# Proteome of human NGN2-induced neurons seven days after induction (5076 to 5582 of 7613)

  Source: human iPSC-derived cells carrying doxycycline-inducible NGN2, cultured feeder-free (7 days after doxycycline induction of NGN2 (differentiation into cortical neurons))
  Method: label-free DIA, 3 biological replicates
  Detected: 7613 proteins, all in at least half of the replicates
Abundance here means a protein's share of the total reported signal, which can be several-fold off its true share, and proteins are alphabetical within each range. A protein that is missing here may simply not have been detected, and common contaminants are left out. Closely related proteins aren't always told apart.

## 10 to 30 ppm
gene,name
ACAP3,"Arf-GAP with coiled-coil, ANK repeat and PH domain-containing protein 3"
ACVR1B,Activin receptor type-1B
AGO3,Protein argonaute-3
ALDH1A1,Aldehyde dehydrogenase 1A1
ANKHD1,Ankyrin repeat and KH domain-containing protein 1
ATP2B3,Plasma membrane calcium-transporting ATPase 3
ATP5MF,"ATP synthase F(0) complex subunit f, mitochondrial"
BCHE,Cholinesterase
BRD7,Bromodomain-containing protein 7
C1orf198,Uncharacterized protein C1orf198
CYLD,Ubiquitin carboxyl-terminal hydrolase CYLD
DDX55,ATP-dependent RNA helicase DDX55
DFFB,DNA fragmentation factor subunit beta
DUS2,tRNA-dihydrouridine(20) synthase [NAD(P)+]-like
DYM,Dymeclin
FGD5,"FYVE, RhoGEF and PH domain-containing protein 5"
FMC1,Protein FMC1 homolog
GALT,Galactose-1-phosphate uridylyltransferase
GCC1,GRIP and coiled-coil domain-containing protein 1
GFRA2,GDNF family receptor alpha-2
GTF2E2,Transcription initiation factor IIE subunit beta
HIP1R,Huntingtin-interacting protein 1-related protein
IMPA2,Inositol monophosphatase 2
KCTD15,BTB/POZ domain-containing protein KCTD15
KMT5C,Histone-lysine N-methyltransferase KMT5C
LONP2,"Lon protease homolog 2, peroxisomal"
LRCH4,Leucine-rich repeat and calponin homology domain-containing protein 4
MACROD2,ADP-ribose glycohydrolase MACROD2
MAST1,Microtubule-associated serine/threonine-protein kinase 1
MAX,Protein max
MEX3D,RNA-binding protein MEX3D
MTMR3,"Phosphatidylinositol-3,5-bisphosphate 3-phosphatase MTMR3"
NAA16,"N-alpha-acetyltransferase 16, NatA auxiliary subunit"
NDN,Necdin
PAPPA,Pappalysin-1
PHF2,Lysine-specific demethylase PHF2
PLXND1,Plexin-D1
POLR3E,DNA-directed RNA polymerase III subunit RPC5
POMGNT2,"Protein O-linked-mannose beta-1,4-N-acetylglucosaminyltransferase 2"
PWWP2A,PWWP domain-containing protein 2A
PYGL,"Glycogen phosphorylase, liver form"
RINT1,RAD50-interacting protein 1
RNF167,E3 ubiquitin-protein ligase RNF167
RPUSD4,"Pseudouridylate synthase RPUSD4, mitochondrial"
RRAS,Ras-related protein R-Ras
SAAL1,Protein SAAL1
SESN2,Sestrin-2
SETD2,Histone-lysine N-methyltransferase SETD2
SETD7,Histone-lysine N-methyltransferase SETD7
SNAPIN,SNARE-associated protein Snapin
SURF2,Surfeit locus protein 2
SYN3,Synapsin-3
UBR7,Putative E3 ubiquitin-protein ligase UBR7
WDR4,tRNA (guanine-N(7)-)-methyltransferase non-catalytic subunit WDR4
ZNF813,Zinc finger protein 813

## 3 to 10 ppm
gene name,name
AADAT,"Kynurenine/alpha-aminoadipate aminotransferase, mitochondrial"
ABAT,"4-aminobutyrate aminotransferase, mitochondrial"
ABTB3,Ankyrin repeat- and BTB/POZ domain-containing protein 3
ACAD10,Acyl-CoA dehydrogenase family member 10
ACAP2,"Arf-GAP with coiled-coil, ANK repeat and PH domain-containing protein 2"
ACVR1,Activin receptor type-1
AK5,Adenylate kinase isoenzyme 5
ALPL,"Alkaline phosphatase, tissue-nonspecific isozyme"
ANK1,Ankyrin-1
ANO8,Anoctamin-8
AP4E1,AP-4 complex subunit epsilon-1
APC,Adenomatous polyposis coli protein
APPL2,DCC-interacting protein 13-beta
ARAF,Serine/threonine-protein kinase A-Raf
ARB2A,Cotranscriptional regulator ARB2A
ARFGAP3,ADP-ribosylation factor GTPase-activating protein 3
ARHGAP12,Rho GTPase-activating protein 12
ARHGAP32,Rho GTPase-activating protein 32
ARHGEF10,Rho guanine nucleotide exchange factor 10
ARHGEF26,Rho guanine nucleotide exchange factor 26
ARHGEF9,Rho guanine nucleotide exchange factor 9
ARID4A,AT-rich interactive domain-containing protein 4A
ARID4B,AT-rich interactive domain-containing protein 4B
ARL14EP,ARL14 effector protein
ARL2BP,ADP-ribosylation factor-like protein 2-binding protein
ARMC9,LisH domain-containing protein ARMC9
ARSK,Arylsulfatase K
ARSL,Arylsulfatase L
ASF1A,Histone chaperone ASF1A
ASPHD2,Aspartate beta-hydroxylase domain-containing protein 2
ASTN1,Astrotactin-1
ATP2A3,Sarcoplasmic/endoplasmic reticulum calcium ATPase 3
ATP4A,Potassium-transporting ATPase alpha chain 1
ATRNL1,Attractin-like protein 1
AVEN,Cell death regulator Aven
BAG3,BAG family molecular chaperone regulator 3
BAG5,BAG family molecular chaperone regulator 5
BCAS3,BCAS3 microtubule associated cell migration factor
BCL7C,B-cell CLL/lymphoma 7 protein family member C
BECN1,Beclin-1
BLTP3A,Bridge-like lipid transfer protein family member 3A
BMPR2,Bone morphogenetic protein receptor type-2
BRD8,Bromodomain-containing protein 8
BRI3BP,BRI3-binding protein
BRMS1L,Breast cancer metastasis-suppressor 1-like protein
C2CD4C,C2 calcium-dependent domain-containing protein 4C
C6orf136,Uncharacterized protein C6orf136
C7orf25,UPF0415 protein C7orf25
CA4,Carbonic anhydrase 4
CARMIL2,"Capping protein, Arp2/3 and myosin-I linker protein 2"
CASKIN1,Caskin-1
CBLN1,Cerebellin-1
CCDC106,Coiled-coil domain-containing protein 106
CCDC9,Coiled-coil domain-containing protein 9
CCDC91,Coiled-coil domain-containing protein 91
CCNY,Cyclin-Y
CD320,CD320 antigen
CDK12,Cyclin-dependent kinase 12
CDK16,Cyclin-dependent kinase 16
CDK17,Cyclin-dependent kinase 17
CDKN1C,Cyclin-dependent kinase inhibitor 1C
CELSR2,Cadherin EGF LAG seven-pass G-type receptor 2
CENPC,Centromere protein C
CEP97,Centrosomal protein of 97 kDa
CERS5,Ceramide synthase 5
CFAP36,Cilia- and flagella-associated protein 36
CHCHD1,Small ribosomal subunit protein mS37
CHD6,Chromodomain-helicase-DNA-binding protein 6
CHDH,"Choline dehydrogenase, mitochondrial"
CHEK2,Serine/threonine-protein kinase Chk2
CILP2,Cartilage intermediate layer protein 2
CIZ1,Cip1-interacting zinc finger protein
CLK3,Dual specificity protein kinase CLK3
CLSTN3,Calsyntenin-3
CNOT6,CCR4-NOT transcription complex subunit 6
COA1,Cytochrome c oxidase assembly factor 1 homolog
COL26A1,Collagen alpha-1(XXVI) chain
COMMD1,COMM domain-containing protein 1
COMTD1,Catechol O-methyltransferase domain-containing protein 1
COQ10A,"Coenzyme Q-binding protein COQ10 homolog A, mitochondrial"
COX18,"Cytochrome c oxidase assembly protein COX18, mitochondrial"
CPXM1,Probable carboxypeptidase X1
CRADD,Death domain-containing protein CRADD
CREG1,Protein CREG1
CRISPLD1,Cysteine-rich secretory protein LCCL domain-containing 1
CTU1,Cytoplasmic tRNA 2-thiolation protein 1
CTU2,Cytoplasmic tRNA 2-thiolation protein 2
CUL9,Cullin-9
CUTC,Copper homeostasis protein cutC homolog
CUX1,Homeobox protein cut-like 1
CXCR4,C-X-C chemokine receptor type 4
CXorf38,Uncharacterized protein CXorf38
CYB5D2,Neuferricin
CYB5R4,Cytochrome b5 reductase 4
DAG1,Dystroglycan 1
DCHS1,Protocadherin-16
DCK,Deoxycytidine kinase
DCP1B,mRNA-decapping enzyme 1B
DDHD1,Phospholipase DDHD1
DDX31,ATP-dependent DNA helicase DDX31
DDX51,ATP-dependent RNA helicase DDX51
DDX59,Probable ATP-dependent RNA helicase DDX59
DENND1B,DENN domain-containing protein 1B
DGCR8,Microprocessor complex subunit DGCR8
DGKZ,Diacylglycerol kinase zeta
DHRSX,Polyprenol dehydrogenase
DHX40,Probable ATP-dependent RNA helicase DHX40
DNAJC5,DnaJ homolog subfamily C member 5
DOCK1,Dedicator of cytokinesis protein 1
DOCK5,Dedicator of cytokinesis protein 5
DYNC2LI1,Cytoplasmic dynein 2 light intermediate chain 1
EEF1AKMT1,EEF1A lysine methyltransferase 1
EFHD2,EF-hand domain-containing protein D2
EFR3A,Protein EFR3 homolog A
EGLN1,Egl nine homolog 1
EP300,Histone acetyltransferase p300
EPB41L4A,Band 4.1-like protein 4A
EPHA2,Ephrin type-A receptor 2
EPHA4,Ephrin type-A receptor 4
ERC2,ERC protein 2
ERCC1,DNA excision repair protein ERCC-1
ERCC3,General transcription and DNA repair factor IIH helicase/translocase subunit XPB
ERCC6,DNA excision repair protein ERCC-6
ERO1B,ERO1-like protein beta
ESS2,Splicing factor ESS-2 homolog
EXD2,Exonuclease 3'-5' domain-containing protein 2
EXOC6,Exocyst complex component 6
FAM107B,Protein FAM107B
FARP2,"FERM, ARHGEF and pleckstrin domain-containing protein 2"
FBXL20,F-box/LRR-repeat protein 20
FBXO3,F-box only protein 3
FBXO30,F-box only protein 30
FCF1,rRNA-processing protein FCF1 homolog
FCHSD2,F-BAR and double SH3 domains protein 2
FDX2,"Ferredoxin-2, mitochondrial"
FECH,"Ferrochelatase, mitochondrial"
FER,Tyrosine-protein kinase Fer
FGF2,Fibroblast growth factor 2
FGFBP3,Fibroblast growth factor-binding protein 3
FHIT,Bis(5'-adenosyl)-triphosphatase
FIG4,Polyphosphoinositide phosphatase
FUCA2,Plasma alpha-L-fucosidase
FZD2,Frizzled-2
GADD45GIP1,Large ribosomal subunit protein mL64
GAREM1,GRB2-associated and regulator of MAPK protein 1
GATAD2B,Transcriptional repressor p66-beta
GEMIN8,Gem-associated protein 8
GFOD2,Glucose-fructose oxidoreductase domain-containing protein 2
GFRA1,GDNF family receptor alpha-1
GGA2,ADP-ribosylation factor-binding protein GGA2
GIGYF1,GRB10-interacting GYF protein 1
GIT2,ARF GTPase-activating protein GIT2
GLT8D1,Glycosyltransferase 8 domain-containing protein 1
GMEB1,Glucocorticoid modulatory element-binding protein 1
GNG12,Guanine nucleotide-binding protein G(I)/G(S)/G(O) subunit gamma-12
GNPDA2,Glucosamine-6-phosphate deaminase 2
GOLM2,Protein GOLM2
GOSR2,Golgi SNAP receptor complex member 2
GPRASP2,G-protein coupled receptor-associated sorting protein 2
GPRC5C,G-protein coupled receptor family C group 5 member C
GREB1,Protein GREB1
GREB1L,GREB1-like protein
GRIA4,Glutamate receptor 4
GRN,Progranulin
GSE1,Genetic suppressor element 1
GSTM3,Glutathione S-transferase Mu 3
GSTT1,Glutathione S-transferase theta-1
HEATR6,HEAT repeat-containing protein 6
HELZ2,3'-5' exoribonuclease HELZ2
HLTF,Helicase-like transcription factor
HMOX1,Heme oxygenase 1
HPCA,Neuron-specific calcium-binding protein hippocalcin
HPS6,BLOC-2 complex member HPS6
HRC,Sarcoplasmic reticulum histidine-rich calcium-binding protein
HS3ST3B1/HS3ST3A1,Heparan sulfate glucosamine 3-O-sulfotransferase 3B1
HSPG2,Basement membrane-specific heparan sulfate proteoglycan core protein
IFT140,Intraflagellar transport protein 140 homolog
IFT22,Intraflagellar transport protein 22 homolog
IKBKB,Inhibitor of nuclear factor kappa-B kinase subunit beta
IMPACT,Protein IMPACT
INTS9,Integrator complex subunit 9
IRAK1,Interleukin-1 receptor-associated kinase 1
ISG15,Ubiquitin-like protein ISG15
ITGA5,Integrin alpha-5
IVNS1ABP,Influenza virus NS1A-binding protein
JMJD7,Bifunctional peptidase and (3S)-lysyl hydroxylase JMJD7
KBTBD2,Kelch repeat and BTB domain-containing protein 2
KBTBD6,Kelch repeat and BTB domain-containing protein 6
KCNA2,Potassium voltage-gated channel subfamily A member 2
KCNAB2,Voltage-gated potassium channel subunit beta-2
KCNB1,Potassium voltage-gated channel subfamily B member 1
KCNIP2,A-type potassium channel modulatory protein KCNIP2
KDM3A,Lysine-specific demethylase 3A
KDM4A,Lysine-specific demethylase 4A
KIF13A,Kinesin-like protein KIF13A
KIRREL1,Kin of IRRE-like protein 1
KLHL14,Kelch-like protein 14
KPNA1,Importin subunit alpha-5
KPNA5,Importin subunit alpha-6
LARP4,La-related protein 4
LCOR,Ligand-dependent corepressor
LIG4,DNA ligase 4
LIMD2,LIM domain-containing protein 2
LMO1/LMO3,Rhombotin-1
LRFN1,Leucine-rich repeat and fibronectin type III domain-containing protein 1
LRFN3,Leucine-rich repeat and fibronectin type-III domain-containing protein 3
LRP8,Low-density lipoprotein receptor-related protein 8
LRRC14,Leucine-rich repeat-containing protein 14
LRRFIP2,Leucine-rich repeat flightless-interacting protein 2
LSM12,Protein LSM12
LUZP1,Leucine zipper protein 1
LYN,Tyrosine-protein kinase Lyn
MAGI3,"Membrane-associated guanylate kinase, WW and PDZ domain-containing protein 3"
MAN1A2,"Mannosyl-oligosaccharide 1,2-alpha-mannosidase IB"
MAP3K3,Mitogen-activated protein kinase kinase kinase 3
MAP7,Ensconsin
MAPK8IP2,C-Jun-amino-terminal kinase-interacting protein 2
MCFD2,Multiple coagulation factor deficiency protein 2
MED13,Mediator of RNA polymerase II transcription subunit 13
MED15,Mediator of RNA polymerase II transcription subunit 15
MELK,Maternal embryonic leucine zipper kinase
METTL15,12S rRNA N(4)-cytidine methyltransferase METTL15
METTL17,"Ribosome assembly protein METTL17, mitochondrial"
METTL5,rRNA N(6)-adenosine-methyltransferase METTL5
MIF4GD,MIF4G domain-containing protein
MINDY1,Ubiquitin carboxyl-terminal hydrolase MINDY-1
MINDY2,Ubiquitin carboxyl-terminal hydrolase MINDY-2
MMTAG2,Multiple myeloma tumor-associated protein 2
MOCS3,Adenylyltransferase and sulfurtransferase MOCS3
MORF4L1,Mortality factor 4-like protein 1
MPP7,MAGUK p55 subfamily member 7
MRFAP1,MORF4 family-associated protein 1
MSANTD2,Myb/SANT-like DNA-binding domain-containing protein 2
MT-CO1,Cytochrome c oxidase subunit 1
MTIF3,"Translation initiation factor IF-3, mitochondrial"
MTMR7,Phosphatidylinositol-3-phosphate phosphatase MTMR7
MTO1,"5-taurinomethyluridine-[tRNA] synthase subunit MTO1, mitochondrial"
NAA40,N-alpha-acetyltransferase 40
NAB1,NGFI-A-binding protein 1
NAP1L5,Nucleosome assembly protein 1-like 5
NATD1,Protein NATD1
NCAPG,Condensin complex subunit 3
NCOR1,Nuclear receptor corepressor 1
NDEL1,Nuclear distribution protein nudE-like 1
NDUFV3,"NADH dehydrogenase [ubiquinone] flavoprotein 3, mitochondrial"
NEMP1,Nuclear envelope integral membrane protein 1
NFX1,Transcriptional repressor NF-X1
NHLH1/NHLH2,Helix-loop-helix protein 1
NME6,Nucleoside diphosphate kinase 6
NOL3,Nucleolar protein 3
NQO2,Ribosyldihydronicotinamide dehydrogenase [quinone]
NRXN1,Neurexin-1
NRXN3,Neurexin-3
NT5DC1,5'-nucleotidase domain-containing protein 1
NTF3,Neurotrophin-3
NTHL1,Endonuclease III-like protein 1
NTNG2,Netrin-G2
NTRK1,High affinity nerve growth factor receptor
NUBPL,Iron-sulfur cluster transfer protein NUBPL
NUDT12,NAD-capped RNA hydrolase NUDT12
OLFM1,Noelin
ONECUT2,One cut domain family member 2
PANX1,Pannexin-1
PAQR3,Progestin and adipoQ receptor family member 3
PARD6B,Partitioning defective 6 homolog beta
PARVA,Alpha-parvin
PCDHB2,Protocadherin beta-2
PCF11,Pre-mRNA cleavage complex 2 protein Pcf11
PCGF2,Polycomb group RING finger protein 2
PCSK1,Neuroendocrine convertase 1
PCSK2,Neuroendocrine convertase 2
PDLIM1,PDZ and LIM domain protein 1
PET100,"Protein PET100 homolog, mitochondrial"
PGGT1B,Geranylgeranyl transferase type-1 subunit beta
PHACTR1,Phosphatase and actin regulator 1
PHETA1,Sesquipedalian-1
PHF21A,PHD finger protein 21A
PHF23,PHD finger protein 23
PHF8,Histone lysine demethylase PHF8
PHKA2,"Phosphorylase b kinase regulatory subunit alpha, liver isoform"
PHKB,Phosphorylase b kinase regulatory subunit beta
PHKG2,"Phosphorylase b kinase gamma catalytic chain, liver/testis isoform"
PIAS2,E3 SUMO-protein ligase PIAS2
PIK3CA,"Phosphatidylinositol 4,5-bisphosphate 3-kinase catalytic subunit alpha isoform"
PIK3R2,Phosphatidylinositol 3-kinase regulatory subunit beta
PITX2,Pituitary homeobox 2
PLEKHO2,Pleckstrin homology domain-containing family O member 2
PLOD2,"Procollagen-lysine,2-oxoglutarate 5-dioxygenase 2"
PLPPR1,Phospholipid phosphatase-related protein type 1
PNPLA4,Patatin-like phospholipase domain-containing protein 4
POLR3F,DNA-directed RNA polymerase III subunit RPC6
POMGNT1,"Protein O-linked-mannose beta-1,2-N-acetylglucosaminyltransferase 1"
POMT1,Protein O-mannosyl-transferase 1
PPP3CC,Serine/threonine-protein phosphatase 2B catalytic subunit gamma isoform
PRKAB1,5'-AMP-activated protein kinase subunit beta-1
PRKG2,cGMP-dependent protein kinase 2
PRMT7,Protein arginine N-methyltransferase 7
PROX1,Prospero homeobox protein 1
PTCD1,"Pentatricopeptide repeat-containing protein 1, mitochondrial"
PTEN,"Phosphatidylinositol 3,4,5-trisphosphate 3-phosphatase and dual-specificity protein phosphatase PTEN"
PTER,N-acetyltaurine hydrolase
PTPRA,Receptor-type tyrosine-protein phosphatase alpha
PTRH1,Peptidyl-tRNA hydrolase
PXMP2,Peroxisomal membrane protein 2
RAB24,Ras-related protein Rab-24
RAB26,Ras-related protein Rab-26
RAD17,Cell cycle checkpoint protein RAD17
RALGPS2,Ras-specific guanine nucleotide-releasing factor RalGPS2
RANBP10,Ran-binding protein 10
RB1CC1,RB1-inducible coiled-coil protein 1
RBM7,RNA-binding protein 7
RBPMS2,RNA-binding protein with multiple splicing 2
RCHY1,RING finger and CHY zinc finger domain-containing protein 1
RGMB,Repulsive guidance molecule B
RHOA,Transforming protein RhoA
RIMS1,Regulating synaptic membrane exocytosis protein 1
RIMS2,Regulating synaptic membrane exocytosis protein 2
RIOK1,Serine/threonine-protein kinase RIO1
RNF170,E3 ubiquitin-protein ligase RNF170
RNF181,E3 ubiquitin-protein ligase RNF181
RNF213,E3 ubiquitin-protein ligase RNF213
RNFT2,E3 ubiquitin-protein ligase RNFT2
RPLP1,Large ribosomal subunit protein P1
RPS6KB2,Ribosomal protein S6 kinase beta-2
RPUSD3,Mitochondrial mRNA pseudouridine synthase RPUSD3
RSL24D1,Probable ribosome biogenesis protein RLP24
SALL2,Sal-like protein 2
SAMD14,Sterile alpha motif domain-containing protein 14
SCARB1,Scavenger receptor class B member 1
SDE2,Splicing regulator SDE2
SEMA3C,Semaphorin-3C
SEMA4D,Semaphorin-4D
SENP1,Sentrin-specific protease 1
SFSWAP,"Splicing factor, suppressor of white-apricot homolog"
SH2B1,SH2B adapter protein 1
SH3BP1,SH3 domain-binding protein 1
SHC1,SHC-transforming protein 1
SHC2,SHC-transforming protein 2
SHPRH,E3 ubiquitin-protein ligase SHPRH
SIAE,Sialate O-acetylesterase
SIL1,Nucleotide exchange factor SIL1
SIN3B,Paired amphipathic helix protein Sin3b
SIRPA,Tyrosine-protein phosphatase non-receptor type substrate 1
SIRT2,NAD-dependent protein deacetylase sirtuin-2
SIRT6,NAD-dependent protein deacylase sirtuin-6
SLC25A14,Brain mitochondrial carrier protein 1
SLC25A17,Peroxisomal membrane protein PMP34
SLC25A33,Solute carrier family 25 member 33
SLC26A6,Solute carrier family 26 member 6
SLC27A3,Long-chain fatty acid transport protein 3
SLC2A6,"Solute carrier family 2, facilitated glucose transporter member 6"
SLC39A14,Metal cation symporter ZIP14
SLC6A6,Sodium- and chloride-dependent taurine transporter
SLC9A1,Sodium/hydrogen exchanger 1
SLFN5,Schlafen family member 5
SLU7,Pre-mRNA-splicing factor SLU7
SLX9,Ribosome biogenesis protein SLX9 homolog
SMAP,Small acidic protein
SMC5,Structural maintenance of chromosomes protein 5
SMCR8,Guanine nucleotide exchange protein SMCR8
SNUPN,Snurportin-1
SNX29,Sorting nexin-29
SP3,Transcription factor Sp3
SPATA33,Spermatogenesis-associated protein 33
SPG11,Spatacsin
SPNS1,Protein spinster homolog 1
STAM2,Signal transducing adapter molecule 2
STARD3,StAR-related lipid transfer protein 3
STK11IP,Serine/threonine-protein kinase 11-interacting protein
STX6,Syntaxin-6
STXBP2,Syntaxin-binding protein 2
SUZ12,Polycomb protein SUZ12
TAF2,Transcription initiation factor TFIID subunit 2
TAF6,Transcription initiation factor TFIID subunit 6
TAPT1,Transmembrane anterior posterior transformation protein 1 homolog
TAX1BP1,Tax1-binding protein 1
TBC1D16,TBC1 domain family member 16
TBC1D22A,TBC1 domain family member 22A
TBP,TATA-box-binding protein
TCEAL4,Transcription elongation factor A protein-like 4
TCF12,Transcription factor 12
TECPR2,Tectonin beta-propeller repeat-containing protein 2
TFB2M,"Dimethyladenosine transferase 2, mitochondrial"
TFCP2,Alpha-globin transcription factor CP2
THADA,tRNA (32-2'-O)-methyltransferase regulator THADA
THSD7B,Thrombospondin type-1 domain-containing protein 7B
TIGD2,Tigger transposable element-derived protein 2
TLE4,Transducin-like enhancer protein 4
TM2D3,TM2 domain-containing protein 3
TMCC2,Transmembrane and coiled-coil domains protein 2
TMEM129,E3 ubiquitin-protein ligase TM129
TMEM131,Transmembrane protein 131
TMEM177,Transmembrane protein 177
TMEM222,Transmembrane protein 222
TMEM65,Transmembrane protein 65
TMT1A,Thiol S-methyltransferase TMT1A
TNFAIP1,BTB/POZ domain-containing adapter for CUL3-mediated RhoA degradation protein 2
TOMM40L,Mitochondrial import receptor subunit TOM40B
TOR2A,Torsin-2A
TPBG,Trophoblast glycoprotein
TRAFD1,TRAF-type zinc finger domain-containing protein 1
TRAK1,Trafficking kinesin-binding protein 1
TRIM26,Tripartite motif-containing protein 26
TRIOBP,TRIO and F-actin-binding protein
TRIR,Telomerase RNA component interacting RNase
TRIT1,tRNA dimethylallyltransferase
TRMT112,Multifunctional methyltransferase subunit TRM112-like protein
TRNAU1AP,tRNA selenocysteine 1-associated protein 1
TSPAN15,Tetraspanin-15
TSPAN6,Tetraspanin-6
TTC19,"Tetratricopeptide repeat protein 19, mitochondrial"
TTC9,Tetratricopeptide repeat protein 9A
TUBB8,Tubulin beta-8 chain
TVP23B,Golgi apparatus membrane protein TVP23 homolog B
TXNL4B,Thioredoxin-like protein 4B
UBE2F,NEDD8-conjugating enzyme UBE2F
UCK2,Uridine-cytidine kinase 2
ULK3,Serine/threonine-protein kinase ULK3
UNC45B,Protein unc-45 homolog B
UNC5C,Netrin receptor UNC5C
URB2,Unhealthy ribosome biogenesis protein 2 homolog
URM1,Ubiquitin-related modifier 1
USF1,Upstream stimulatory factor 1
USP3,Ubiquitin carboxyl-terminal hydrolase 3
USP34,Ubiquitin carboxyl-terminal hydrolase 34
USP35,Ubiquitin carboxyl-terminal hydrolase 35
UTRN,Utrophin
VAV3,Guanine nucleotide exchange factor VAV3
VHL,von Hippel-Lindau disease tumor suppressor
VPS26C,Vacuolar protein sorting-associated protein 26C
WDHD1,WD repeat and HMG-box DNA-binding protein 1
WDR20,WD repeat-containing protein 20
WWP2,NEDD4-like E3 ubiquitin-protein ligase WWP2
XIAP,E3 ubiquitin-protein ligase XIAP
ZC4H2,Zinc finger C4H2 domain-containing protein
ZCCHC8,Zinc finger CCHC domain-containing protein 8
ZER1,Protein zer-1 homolog
ZFTA,Zinc finger translocation-associated protein
ZFYVE27,Protrudin
ZFYVE9,Zinc finger FYVE domain-containing protein 9
ZKSCAN8,Zinc finger protein with KRAB and SCAN domains 8
ZMAT2,Zinc finger matrin-type protein 2
ZNF280C,Zinc finger protein 280C
ZNF281,Zinc finger protein 281
ZNF316,Zinc finger protein 316
ZNF423,Zinc finger protein 423
ZNF574,Zinc finger protein 574
ZNF608,Zinc finger protein 608
ZNF609,Zinc finger protein 609
ZNF622,Cytoplasmic 60S subunit biogenesis factor ZNF622
ZNF664,Zinc finger protein 664
ZYG11B,Protein zyg-11 homolog B